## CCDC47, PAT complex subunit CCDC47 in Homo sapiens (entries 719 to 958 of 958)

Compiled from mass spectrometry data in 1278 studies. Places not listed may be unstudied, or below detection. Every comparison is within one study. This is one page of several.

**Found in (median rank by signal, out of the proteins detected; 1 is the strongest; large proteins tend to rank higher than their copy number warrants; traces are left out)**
  thymus; rank 2100 of 3100 (1 study)
  chronic lymphocytic leukemia cells; rank 2200 of 3400 (2 studies, 1900 to 2600)
  heart; rank 2500 of 4300 (2 studies)
  subcutaneous adipose tissue; rank 2400 of 3900 (3 studies, 1200 to 3200)
  endometrium; rank 2500 of 4000 (1 study)
  dental pulp stem cells; rank 2600 of 4400 (1 study)
  sperm; rank 3300 of 6800 (2 studies, 2300 to 4200)
  kidney tubules; rank 2800 of 5000 (1 study)
  rectal cancer; rank 2500 of 4000 (1 study)
  occipital artery; rank 2600 of 4200 (1 study)
  high-grade glioma; rank 2700 of 4600 (1 study)
  A431/CCKBR cells; rank 2400 of 3500 (1 study)
  temporal artery; rank 2700 of 4200 (1 study)
  lung adenocarcinoma cells; rank 3500 of 7100 (2 studies, 3200 to 3900)
  soleus muscle; rank 2900 of 4700 (2 studies, 1900 to 3800)
  substantia nigra; rank 3000 of 5200 (1 study)
  iPSC-derived midbrain progenitor cells; rank 3500 of 6700 (1 study)
  cultured adipocytes; rank 3400 of 6000 (1 study)
  choroid plexus organoids; rank 3500 of 6300 (1 study)
  bronchoalveolar lavage fluid; rank 3000 of 4600 (1 study)
  temporal cortex; rank 3200 of 5300 (1 study)
  Burkitt lymphoma tumor; rank 3100 of 4900 (1 study)
  vertebra bone marrow; rank 3400 of 5400 (1 study)
  iPSC-derived dopaminergic neurons; rank 4500 of 8800 (1 study)
  hippocampal graft (Homo sapiens with Mus musculus); rank 5100 of 7600 (1 study)

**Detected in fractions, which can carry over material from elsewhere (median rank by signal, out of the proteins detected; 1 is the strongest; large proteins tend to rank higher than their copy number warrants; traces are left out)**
  HEK293T cells, REEP5-positive ER membrane vesicles; rank 34 of 3700 (1 study)
  HEK293T cells, SEC61b-positive ER membrane vesicles; rank 51 of 1700 (1 study)
  lung adenocarcinoma cell lines, membranes; rank 72 of 2200 (1 study)
  PNT2 cells, membranes; rank 120 of 3000 (1 study)
  HEK293T cells, microsomes; rank 240 of 6400 (1 study)
  Caco-2 cells, membranes; rank 160 of 2600 (1 study)
  retinal pigment epithelium, mitochondria-enriched fraction; rank 230 of 4100 (1 study)
  RPMI 8226 cells, cell surface; rank 190 of 2900 (2 studies, 140 to 240)
  myeloma cell lines, cell surface; rank 110 of 850 (1 study)
  HEK293T cells, gel filtration complex fractions; rank 150 of 1500 (1 study)
  SK-BR-3 cells, membranes; rank 190 of 2500 (1 study)
  glioblastoma cells, mitochondria-associated membranes; rank 340 of 7500 (1 study)
  K562 cells, mitochondria insoluble fraction; rank 230 of 2700 (1 study)
  AMO-1 cells, cell surface; rank 230 of 2600 (3 studies, 220 to 400)
  HCT116 cells, mitochondria; rank 240 of 2700 (1 study)
  PC-3 cells, membranes; rank 310 of 4600 (1 study)
  stomach, ultrafiltrate fraction (<10 kDa); rank 97 of 410 (1 study)
  metastatic melanoma tissue, extracellular vesicles; rank 380 of 6000 (1 study)
  HEK293 cells, mitochondria; rank 290 of 3400 (5 studies, 220 to 700)
  MCF7 cells, membrane and organelle fraction; rank 210 of 1800 (1 study)
  NGP cells, plasma membrane; rank 390 of 5500 (1 study)
  myeloma plasma cells, cell surface; rank 260 of 2000 (1 study)
  fibroblasts, organelles; rank 470 of 6700 (1 study)
  HEK293F cells, microsomes; rank 350 of 3500 (1 study)
  SH-SY5Y cells, cell surface; rank 290 of 2300 (1 study)
  neuroblastoma xenograft, plasma membrane; rank 390 of 4300 (1 study)
  HIPEC cells, extracellular vesicles; rank 300 of 2200 (1 study)
  fibroblasts, organelles (Homo sapiens with Murine respirovirus); rank 520 of 6700 (1 study)
  myoblasts, membranes; rank 350 of 3000 (1 study)
  NCI-H358 cells in decellularized lung scaffold, extracellular matrix extract (Homo sapiens with Rattus norvegicus); rank 350 of 3000 (1 study)
  Ewing sarcoma xenograft tumors, plasma membrane (Homo sapiens with Mus musculus); rank 280 of 1800 (1 study)
  Kelly cells, plasma membrane; rank 380 of 3400 (1 study)
  HF-TERT fibroblasts, cell surface (Homo sapiens with human cytomegalovirus); rank 270 of 1700 (1 study)
  K562 cells, mitochondria; rank 380 of 3100 (1 study)
  SK-N-BE(2)-C cells, plasma membrane; rank 480 of 4900 (1 study)
  NCCIT cells, membranes; rank 410 of 3400 (1 study)
  rhabdomyosarcoma cells, membranes; rank 480 of 4500 (1 study)
  MM.1S cells, cell surface; rank 390 of 2900 (1 study)
  SH-SY5Y cells, plasma membrane; rank 500 of 4600 (1 study)
  SK-N-AS cells, plasma membrane; rank 500 of 4400 (1 study)
  16HBE14o- cells, microvesicles; rank 470 of 3800 (1 study)
  IMR-5 cells, plasma membrane; rank 530 of 4500 (1 study)
  Huh7 cells, cytoplasm; rank 600 of 5700 (1 study)
  SH-SY5Y cells, extracellular neuromelanin-like granules; rank 360 of 1900 (1 study)
  liver, microsomes; rank 510 of 3800 (1 study)
  fibroblasts, mitochondria; rank 410 of 2300 (1 study)
  HIPEC cells, extracellular vesicles (Homo sapiens with Human betaherpesvirus 5); rank 410 of 2300 (1 study)
  NLF cells, plasma membrane; rank 570 of 4300 (1 study)
  HCT116 cells, nucleus; rank 480 of 3100 (4 studies, 370 to 670)
  fibroblasts, nucleus; rank 700 of 6600 (1 study)
  THP-1 macrophages, lipid droplets; rank 340 of 1600 (1 study)
  BV-173 cells, cell surface; rank 440 of 2500 (1 study)
  fibroblasts, nucleus (Homo sapiens with Murine respirovirus); rank 720 of 6600 (1 study)
  HCT116 cells, membranes; rank 500 of 3100 (2 studies, 490 to 500)
  ARPE-19 cells, late endosomes; rank 440 of 2400 (1 study)
  trophectoderm stem cells, nanovesicles; rank 410 of 2100 (1 study)
  NB-EBC1 cells, plasma membrane; rank 640 of 5000 (1 study)
  MRC-5 cells, membranes; rank 480 of 2800 (1 study)
  MDA-MB-231 cells, membranes; rank 600 of 4300 (1 study)
  HEK293T cells, mitochondria; rank 490 of 2800 (2 studies, 450 to 520)
  plasma cells, cell surface; rank 570 of 3500 (1 study)
  L363 cells, cell surface; rank 530 of 3000 (1 study)
  kidney tubulointerstitium, cellular fraction; rank 450 of 2000 (1 study)
  HEK293 cells, exported nanoparticle-condensate complexes; rank 530 of 2500 (1 study)
  MOLM-13 cells, mitochondria; rank 500 of 2100 (1 study)
  ARPE-19 cells, early endosomes; rank 550 of 2600 (1 study)
  HCT116 cells, cytoplasm; rank 580 of 2700 (1 study)
  virions (Zaire ebolavirus with Homo sapiens); rank 640 of 3300 (1 study)
  RPE1 cells, chromatin; rank 770 of 4600 (1 study)
  iPSC-derived cortical neurons, insoluble fraction; rank 660 of 3200 (1 study)
  MCF-7 cells, extracellular vesicles; rank 530 of 2100 (1 study)
  induced pluripotent stem cells, mitochondria-enriched membranes; rank 680 of 3300 (1 study)
  MCF-12F cells, mitochondria; rank 550 of 2100 (1 study)
  glomerulus, cellular fraction; rank 580 of 2300 (1 study)
  HEK293 cells, soluble fraction; rank 790 of 4300 (1 study)
  K562 cells, mitochondria soluble fraction; rank 580 of 2200 (1 study)
  NBL-S cells, plasma membrane; rank 860 of 4800 (1 study)
  MIA PaCa-2 cells, membranes; rank 590 of 2300 (1 study)
  K562 cells, NP-40-soluble fraction; rank 920 of 5400 (1 study)
  ARH-77 cells, cell surface; rank 640 of 2500 (1 study)
  EBV B lymphoblastoid cells, cell surface; rank 670 of 2700 (1 study)
  PC-3 cells, extracellular vesicles; rank 770 of 3600 (1 study)
  LAPC-4 cells, extracellular vesicles; rank 970 of 5600 (1 study)
  U2OS cells, mitochondria; rank 600 of 2100 (1 study)
  K562 cells, lysosomes; rank 800 of 3700 (1 study)
  BEAS-2B cells, cytoplasm; rank 820 of 3800 (1 study)
  HEK293 cells, chromatin; rank 890 of 4500 (1 study)
  HAP1 cells, mitochondria; rank 710 of 2700 (1 study)
  HEK293T cells, extracellular vesicles; rank 870 of 4200 (1 study)
  kidney organoids, cellular fraction; rank 880 of 4100 (1 study)
  NCI-H358 tumoroids, extracellular matrix extract; rank 690 of 2500 (1 study)
  HEK293T cells, lysosomes; rank 720 of 2700 (1 study)
  KBM-7 cells, chromatin; rank 790 of 3200 (1 study)
  HEK293 cells, nucleoplasm; rank 850 of 3700 (2 studies, 810 to 890)
  SUP-B15 cells, cell surface; rank 680 of 2300 (1 study)
  16HBE14o- cells, microvesicles (Homo sapiens with Mycobacteroides abscessus); rank 950 of 4500 (1 study)
  liver, low-speed pellet; rank 850 of 3600 (1 study)
  ascites, extracellular vesicles; rank 780 of 2900 (1 study)
  SHEP21N cells, membranes; rank 830 of 3200 (1 study)
  cerebral cortex, microvessels; rank 1200 of 6100 (1 study)
  iPSC-derived cardiac fibroblast matrix, decellularized extracellular matrix; rank 1200 of 5700 (1 study)
  HEK293F cells, cytoplasm; rank 1200 of 5700 (1 study)
  fibroblasts, mitochondria-enriched membranes; rank 890 of 3100 (1 study)
  BEAS-2B cells, nucleus; rank 1000 of 3600 (1 study)
  MDA-MB-231 cells, nucleus; rank 1200 of 4600 (1 study)
  LNCaP cells, extracellular vesicles; rank 1100 of 3800 (1 study)
  Huh7 cells, nucleus; rank 1200 of 4200 (1 study)
  IMR-90 cells, insoluble fraction; rank 1600 of 7300 (1 study)
  A549 cells, early endosomes (Homo sapiens with Influenza A virus); rank 1600 of 7400 (1 study)
  foreskin fibroblasts, cytoplasm; rank 1600 of 5900 (1 study)
  engineered vascular tissue, soluble extract; rank 1900 of 8100 (1 study)
  engineered vascular tissue, ECM-enriched extract (guanidine); rank 2200 of 7800 (1 study)

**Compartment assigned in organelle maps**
  endoplasmic reticulum; Flp-In 293 cells, MRC-5 cells, HFFF2 cells, U2OS cells, liver, HEK293 cells, SGBS adipocytes, THP-1 cells, iNeurons, CFBE41o- cells, A549 cells

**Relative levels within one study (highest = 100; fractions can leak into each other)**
  MCF7 cells 100, HCC38 cells 82, MDA-MB-157 cells 73, T47D cells 73, down to SUM149PT cells 58
  hepatocytes 100, Kupffer cells 68, hepatic stellate cells 54, liver sinusoidal endothelial cells 29
  ECRF24 cells 100, Caki-1 cells 93, A-498 cells 60, Caki-2 cells 32, down to ACHN cells 23
  BV-173 cells cell surface 100, EBV B lymphoblastoid cells cell surface 54, SUP-B15 cells cell surface 51, REH cells cell surface 26, down to BEL-1 cells cell surface 8
  HL-60 cells 100, MM6 cells 58, KG-1a cells 55, Mono-Mac-6 cells 54, down to RS4;11 cells 25
  SK-MEL-3 cells 100, SK-MEL-1 cells 86, RPMI-7951 cells 85, G-361 cells 61, down to A375 cells 38
  KYSE-270 cells 100, SU.86.86 cells 71, TT cells 67, COR-L24 cells 23
  NUGC cells 100, HFE cells 62, MKN cells 50
  fractions of trophectoderm stem cells: nanovesicles 100, whole 31, extracellular vesicles 12
  SK-N-AS cells 100, CAL-33 cells 91, HEK293T cells 75, Jurkat cells 46
  PLC/PRF/5 cells 100, HepG2 cells 76, Huh7 cells 75, HuH-1 cells 68, down to SNU-182 cells 44
  MCF7 cells 100, K562 cells 65, LPS141 cells 64, A431 cells 57, down to NCI-H2030 cells 29
  AsPC-1 cells 100, SW1990 cells 82, HPAC cells 36, MIA PaCa-2 cells 34, down to PANC-1 cells 24
  PLC/PRF/5 cells 100, HepG2 cells 75, Huh7 cells 75, HuH-1 cells 69, down to PH5CH-LTm cells 39
  fractions of neural stem cells: nucleus 100, whole 60, cytosol 41
  fractions of HEK293T cells: REEP5-positive ER membrane vesicles 100, microsomes 10, whole 3
  fractions of HEK293T cells: SEC61b-positive ER membrane vesicles 100, microsomes 15, whole 6
  fractions of MDA-MB-231 cells: motile vesicles 100, blebbisomes 96, large extracellular vesicles 76, small extracellular vesicles 4

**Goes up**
  EBV infection (2 days) vs uninfected [primary B cells isolated from human peripheral blood and cultured]: 1.4× (n=3)
  EBV infection (4 days) vs uninfected [primary B cells isolated from human peripheral blood and cultured]: 1.7× (n=3)
  EBV infection (7 days) vs uninfected [primary B cells isolated from human peripheral blood and cultured]: 1.8× (n=3)
  EBV infection (14 days) vs uninfected [primary B cells isolated from human peripheral blood and cultured]: 1.8× (n=3)
  EBV infection (28 days) vs uninfected [primary B cells isolated from human peripheral blood and cultured]: 1.9× (n=3)
  96 h after BCR stimulation vs before stimulation [primary chronic lymphocytic leukemia B cells from peripheral blood of patients, cultured ex vivo]: 1.7× (n=6)
  90 days of differentiation vs undifferentiated stem cells [human neocortex-derived neuroepithelial stem cell cultures]: 2.4× (n=3)
  MG132 vs DMSO in complete medium [human HEK293T cells]: 1.6× (n=4)
  MG132 vs DMSO in cysteine-free medium [human HEK293T cells]: 2× (n=4)
  vaccinia virus infection (18 h) vs mock [human HFFF-TERT fibroblasts, cell-surface glycoprotein enrichment]: 1.9× (n=2)
  HCMV lacking UL148 and UL148D vs wild-type HCMV [cell surface of human HF-TERT fibroblasts infected with HCMV for 72 h]: 2.1× (n=2)
  narciclasine (24 h) vs DMSO [human HMC3 microglial cells]: 1.5× (n=3)
  FAM134A/B/C triple knockout vs wild type [day-12 induced neurons derived from human H9 embryonic stem cells]: 1.5× (n=3)
  FAM134A/B/C, TEX264 and CCPG1 quintuple knockout vs wild type [day-12 induced neurons derived from human H9 embryonic stem cells]: 1.5× (n=3)
  JC polyomavirus infection (day 21) vs mock infection [small extracellular vesicles from the supernatant of human iPSC-derived astrocytes]: 1.8× (n=4)
  JC polyomavirus infection (day 28) vs mock infection [small extracellular vesicles from the supernatant of human iPSC-derived astrocytes]: 1.6× (n=4)
  day 4 of differentiation vs day 0 iPSCs [human Ff-I01 iPSCs differentiated into hepatocyte-like cells in 2D culture]: 2.6× (n=2)
  day 7 of differentiation vs day 0 iPSCs [human Ff-I01 iPSCs differentiated into hepatocyte-like cells in 2D culture]: 2.2× (n=3)
  day 9 of differentiation vs day 0 iPSCs [human Ff-I01 iPSCs differentiated into hepatocyte-like cells in 2D culture]: 2.3× (n=3)
  day 11 of differentiation vs day 0 iPSCs [human Ff-I01 iPSCs differentiated into hepatocyte-like cells in 2D culture]: 2.7× (n=3); this study has 3 more such comparisons
  hepatocellular carcinoma vs intrahepatic cholangiocarcinoma on normal liver [fresh-frozen tumour tissue from patients with liver or bile duct cancers]: 2.2× (n=6)
  compound T (48 h) vs DMSO [human LNCaP cells]: 1.6× (n=3)
  day 59 duct-like organoids vs day 13 pancreatic progenitors [pancreatic cells differentiated in vitro from human embryonic stem cell line HUES8]: 1.7× (n=3)
  500 nM brequinar (7 days) vs DMSO [human PaTu-8902 pancreatic cancer cells]: 1.3× (n=3)
  5 uM brequinar (7 days) vs DMSO [human PaTu-8902 pancreatic cancer cells]: 1.5× (n=3)
  retinoic acid then retinoic acid plus TPA in 10% FBS for 6 days vs undifferentiated [human SH-SY5Y neuroblastoma cells]: 1.5× (n=3)
  FB23-2 (8 µM, 24 h) vs DMSO [patient-derived SU-DIPGXIII diffuse midline glioma cells]: 2.1× (n=3)
  oxaliplatin vs untreated, both with scramble siRNA [human SW620 colorectal cancer cells]: 3.1× (n=3)
  oxaliplatin vs untreated, both with OGT knockdown [human SW620 colorectal cancer cells]: 2.6× (n=3)
  SW620 vs SW480 cells [human SW620 colorectal adenocarcinoma cells vs human SW480 colorectal adenocarcinoma cells]: 1.3× (n=3)
  CPSF6 knockdown vs non-silencing control, both at 37 °C [human U-2 OS osteosarcoma cells]: 1.6× (n=4)
  CPSF6 knockdown vs non-silencing control, both at 32 °C [human U-2 OS osteosarcoma cells]: 1.6× (n=4)
  DON plus prostratin vs untreated [human U937 promonocytic cells]: 1.4× (n=3)

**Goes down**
  BT-549 triple-negative breast cancer cells vs non-tumorigenic MCF-10A cells [human BT-549 breast cancer cells vs human MCF-10A breast epithelial cells]: 1.6× (n=9)
  day 25 vs day 0 of differentiation [human cerebral organoids derived from stem cells]: 1.3× (n=4)
  day 43 vs day 0 of differentiation [human cerebral organoids derived from stem cells]: 1.6× (n=4)
  day 70 vs day 0 of differentiation [human cerebral organoids derived from stem cells]: 1.9× (n=4)
  day 120 vs day 0 of differentiation [human cerebral organoids derived from stem cells]: 1.8× (n=4)
  Torin vs DMSO [cultured human cells (FamC set)]: 1.5× (n=4)
  14 days of differentiation (PBS) vs undifferentiated [human neural stem cells differentiated in culture for 14 days vs human neural stem cells in culture]: 1.7× (n=3)
  MRPS27 knockout vs wild type [human HEK293 cells]: 1.5× (n=4)
  GTPBP8 knockout vs wild type [mitochondria isolated from human HEK293 cells]: 1.5× (n=3)
  AIFM1 knockout vs wild type [AIFM1 complex size-exclusion fractions (100-200 kDa) of lysates from human HEK293T cells]: 1.9× (n=4)
  LYSET knockout vs wild type [lysosomes purified from human HEK293T cells]: 1.8× (n=3)
  HNF4A DNA-binding domain deletion vs wild type, at day 9 [hepatic progenitor cells (day 9 of differentiation) derived from human embryonic stem cells]: 1.6× (n=4)
  Ngn2-induced neurons (18 days) vs hiPSCs [human hiPSC-derived Ngn2-induced neurons vs human hiPSCs]: 1.6× (n=2)
  day 4 vs day 0 of neuronal differentiation [H9 human embryonic stem cells differentiating into induced neurons by NGN2 induction]: 1.5× (n=2)
  day 6 vs day 0 of neuronal differentiation [H9 human embryonic stem cells differentiating into induced neurons by NGN2 induction]: 1.5× (n=2)
  day 8 vs day 0 of neuronal differentiation [H9 human embryonic stem cells differentiating into induced neurons by NGN2 induction]: 1.6× (n=2)
  day 10 vs day 0 of neuronal differentiation [H9 human embryonic stem cells differentiating into induced neurons by NGN2 induction]: 1.5× (n=2)
  day 12 vs day 0 of neuronal differentiation [H9 human embryonic stem cells differentiating into induced neurons by NGN2 induction]: 1.5× (n=2)
  9 days of differentiation vs undifferentiated iPSCs [human iPSC-derived NGN2-induced glial-free excitatory neurons (igNeurons) differentiated from iPSCs]: 2× (n=3)
  day 40 neurons vs undifferentiated iPSCs [human iPSC-derived NGN2-induced glial-free excitatory neurons (igNeurons) differentiated from iPSCs]: 3.8× (n=3)
  pro-fibrotic conditions (no bFGF, higher seeding density) vs control (bFGF) [decellularized extracellular matrix deposited by iPSC-derived cardiac fibroblasts]: 2.1× (n=3)
  day 60 vs day 5 of maturation, wild type [human iPSC-derived cardiomyocytes]: 2× (n=3)
  day 28 of neuronal differentiation vs undifferentiated iPSCs [human KOLF2.1J iPSCs differentiated into neurons in culture]: 1.9× (n=5)
  MDA-MB-231 triple-negative breast cancer cells vs non-tumorigenic MCF-10A cells [human MDA-MB-231 breast cancer cells vs human MCF-10A breast epithelial cells]: 1.7× (n=9)
  formalin-fixed paraffin-embedded vs fresh frozen preservation [WHO grade I meningioma tumour tissue from patients]: 1.9× (n=8)
  baicalein vs control, both stimulated with TGF-β1 [human MRC-5 lung fibroblast cells]: 1.7× (n=3)
  acinar cell carcinoma vs normal [formalin-fixed paraffin-embedded pancreas tissue from people]: 1.7× (n=9)
  pancreatoblastoma vs normal [formalin-fixed paraffin-embedded pancreas tissue from people]: 2.8× (n=9)
  pancreatic ductal adenocarcinoma vs normal [formalin-fixed paraffin-embedded pancreas tissue from people]: 2.7× (n=9)
  periprosthetic joint infection vs non-infectious arthroplasty failure [sonicate fluid from arthroplasty components removed at revision surgery from people]: 3× (n=24)

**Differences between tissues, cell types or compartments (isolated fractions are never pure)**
  late vs early endosomes, infected without amphotericin B [Homo sapiens A549 cells]: 1.6× lower (n=3)
  membrane/organelle fraction vs cytosol, resting cells [Homo sapiens CD4+ T cells]: 3.6× higher (n=3)
  isolated cerebral vessels vs bulk cortical tissue [cortical brain tissue of healthy adult humans]: 2.1× higher (n=4)
  plasma membrane vs crude membrane in HBMEC/ciB cells [Homo sapiens HBMEC/ciB cells]: 1.7× lower (n=3)
  plasma membrane vs crude membrane in hCMEC/D3 cells [Homo sapiens hCMEC/D3 cells]: 1.6× lower (n=3)
  microsomes vs cell lysate [human HEK293T cells expressing cleavable epitope-tagged REEP5]: 3× higher (n=3)
  microsomes vs cell lysate [human HEK293T cells expressing cleavable epitope-tagged SEC61b]: 2.3× higher (n=3)
  HepG2 cells vs PH5CH hepatocytes [Homo sapiens]: 1.7× higher (n=3)
  KURAMOCHI vs CAOV3 cells [Homo sapiens]: 1.7× lower (n=6)
  liver sinusoidal endothelial cells vs hepatocytes [Homo sapiens]: 3.5× lower (n=3)
  MCF-7 vs HEK293 cells [Homo sapiens]: 2.5× higher (n=3)
  MoVes vs small EVs [extracellular vesicles from human MDA-MB-231 breast cancer cells]: 26× higher (n=3)
  nucleus vs whole cell input [human neural stem cells]: 1.6× higher (n=4)
  nucleus vs cytosol [human neural stem cells]: 2.4× higher (n=4)
  islets vs exocrine tissue, non-pregnant [Homo sapiens]: 1.7× lower (n=6)
  stroma vs tumor epithelium [Homo sapiens]: 1.9× lower (n=15)
  PC3 vs 22RV1 cells, both vehicle controls in full medium [Homo sapiens]: 2.5× higher (n=2)
  extruded nanovesicles vs whole cell lysate [Homo sapiens trophectoderm stem cells]: 2.7× higher (n=5)
  extracellular vesicles vs whole cell lysate [Homo sapiens trophectoderm stem cells]: 2.5× lower (n=6)

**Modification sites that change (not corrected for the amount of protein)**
  K189 ubiquitination (GlyGly-Lys) (Q96A33): SARS-CoV-2 infection (24 h) vs mock [human A549-ACE2 cells]: quantified only in SARS-CoV-2 24 h (n=4)
  K351 ubiquitination (GlyGly-Lys) (Q96A33): SARS-CoV-2 infection (24 h) vs mock [human A549-ACE2 cells]: 1.8× higher (n=4)